Endoribonuclease YbeY (ybeY), Escherichia coli

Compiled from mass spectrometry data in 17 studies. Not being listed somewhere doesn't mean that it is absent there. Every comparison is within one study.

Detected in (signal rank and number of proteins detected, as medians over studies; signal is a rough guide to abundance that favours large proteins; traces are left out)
cultured cells — no. 1000 of 2000 (16 studies, middle half 830 to 1300)

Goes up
dnaKJ deletion vs wild type [Escherichia coli MG1655 cells grown in LB]: 4.5-fold (n=2)
dnaKJ and lon deletion vs wild type [Escherichia coli MG1655 cells grown in LB]: 5-fold (n=2)

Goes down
evolved K4Me1 vs K4e parental strain, during mevalonate production [engineered formatotrophic Escherichia coli K4 strains carrying the mevalonate pathway plasmid]: quantified only in K4e parent (n=4)
stationary phase (22 h) vs exponential phase (3 h) [Escherichia coli BLR(DE3) cells grown in Luria Bertani broth]: 2.6-fold (n=5)